**Candida albicans Branched-chain-amino-acid aminotransferase (BAT21)**

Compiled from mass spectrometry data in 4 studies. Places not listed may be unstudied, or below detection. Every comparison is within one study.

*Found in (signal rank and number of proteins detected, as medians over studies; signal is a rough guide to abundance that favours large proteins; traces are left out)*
- cultured cells: no. 770 of 3800 (2 studies, 720 to 810)
- bone marrow-derived macrophages (Mus musculus with Candida albicans): no. 3000 of 9300 (1 study)

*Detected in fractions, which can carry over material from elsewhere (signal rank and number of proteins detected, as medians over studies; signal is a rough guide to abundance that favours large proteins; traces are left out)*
- cultured cells, mitochondria: no. 590 of 2000 (1 study)

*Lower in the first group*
- Spider medium vs YNB minimal medium — Candida albicans SC5314 cells — 3.6-fold (n=4)
- gid5 deletion vs wild type — Candida albicans cells — 1.5-fold (n=3)
- gid4 deletion vs wild type, 15 min copper stress — Candida albicans cells — 1.5-fold (n=3)
- gid4 deletion vs wild type, 60 min copper stress — Candida albicans cells — 1.5-fold (n=2)